# Pseudomonas entomophila pheS (Phenylalanine--tRNA ligase alpha subunit) [Q1IC11]

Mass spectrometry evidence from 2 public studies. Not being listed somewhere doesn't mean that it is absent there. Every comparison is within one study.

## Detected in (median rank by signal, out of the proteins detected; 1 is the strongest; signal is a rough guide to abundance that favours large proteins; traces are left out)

cultured cells | no. 380 of 3200 (1 study)

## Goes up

dissected guts of adult male Drosophila melanogaster | P. entomophila infection (16 h) vs uninfected | quantified only in male 16 h infected (n=5)
dissected guts of adult female Drosophila melanogaster | P. entomophila infection (16 h) vs uninfected | quantified only in female 16 h infected (n=5)